## TRBC1, T cell receptor beta constant 1 in Homo sapiens

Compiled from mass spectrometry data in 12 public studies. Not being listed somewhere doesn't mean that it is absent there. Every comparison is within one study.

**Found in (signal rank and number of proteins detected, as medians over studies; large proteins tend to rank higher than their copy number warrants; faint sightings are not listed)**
CD4+CCR6+ T cells — rank 1300 of 5000 (1 study)
Jurkat cells — rank 1800 of 7700 (5 studies, 780 to 4000)
thymus — rank 1600 of 3100 (1 study)
T-ALL cells — rank 4200 of 7500 (1 study)
melanoma — rank 4700 of 7300 (1 study)

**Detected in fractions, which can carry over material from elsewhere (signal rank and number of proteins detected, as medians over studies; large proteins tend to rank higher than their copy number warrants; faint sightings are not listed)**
Jurkat cells, extracellular vesicles — rank 350 of 3600 (1 study)

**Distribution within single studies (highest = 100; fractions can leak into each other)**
Jurkat cells 100, COG-LL-332h cells 85, CCRF-HSB-2 cells 75, DND-41 cells 71, down to Kasumi-9 cells 6

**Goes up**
human Jurkat T cells | activation for 6 h vs unstimulated | 2× (n=3)
human Jurkat T cells | activation for 18 h vs unstimulated | 2.5× (n=3)

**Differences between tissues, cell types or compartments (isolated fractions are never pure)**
Homo sapiens CD4+ T cells | membrane/organelle fraction vs cytosol, resting cells | 1.9× higher (n=3)